# PSMD6 26S proteasome non-ATPase regulatory subunit 6, Sus scrofa

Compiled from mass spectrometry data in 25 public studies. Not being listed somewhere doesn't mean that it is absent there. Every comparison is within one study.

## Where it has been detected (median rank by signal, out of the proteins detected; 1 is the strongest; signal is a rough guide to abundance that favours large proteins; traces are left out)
endometrium; rank 370 of 5100 (1 study)
pancreatic ductal organoids; rank 840 of 8300 (1 study)
pancreas; rank 880 of 6500 (2 studies, 800 to 960)
duodenum; rank 670 of 3500 (1 study)
cecum; rank 760 of 3500 (1 study)
stomach pylorus; rank 760 of 3000 (1 study)
granulosa cells; rank 840 of 3700 (2 studies, 680 to 1000)
artery; rank 630 of 2100 (1 study)
ileum; rank 830 of 3300 (1 study)
distal colon; rank 820 of 3200 (1 study)
lung; rank 770 of 2800 (2 studies, 320 to 1200)
IPEC-J2 cells; rank 670 of 2000 (1 study)
kidney; rank 860 of 3300 (1 study)
anterior pituitary cells; rank 1200 of 6400 (1 study)
proximal colon; rank 920 of 3500 (1 study)
left ventricle; rank 1100 of 5000 (1 study)
IPEC-J2 cells (Sus scrofa with Salmonella enterica); rank 780 of 2100 (1 study)
airway leukocytes; rank 860 of 2400 (1 study)
right ventricle; rank 1300 of 5000 (1 study)
skeletal muscle; rank 1000 of 3000 (1 study)
longissimus dorsi muscle; rank 1300 of 5100 (1 study)
right atrium; rank 1300 of 5200 (1 study)
left atrium; rank 1400 of 5200 (1 study)
liver; rank 1400 of 5600 (1 study)
peripheral blood mononuclear cells; rank 1000 of 2800 (1 study)
caudate nucleus; rank 1400 of 5100 (1 study)
lung lower lobe; rank 1100 of 3200 (1 study)
lung upper lobe; rank 1100 of 2900 (1 study)
lung; rank 1400 of 4200 (2 studies, 980 to 1900)
heart left ventricle; rank 1400 of 3500 (1 study)
heart; rank 1100 of 2400 (1 study)
sperm; rank 960 of 1700 (1 study)
cerebral cortex; rank 1600 of 4600 (1 study)
breast; rank 1200 of 2200 (1 study)
jejunum; rank 1700 of 3500 (1 study)

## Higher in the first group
6 months vs 0 months old, small-body Lijiang pigs — longissimus dorsi muscle of small-body Lijiang pigs — 2-fold (n=3)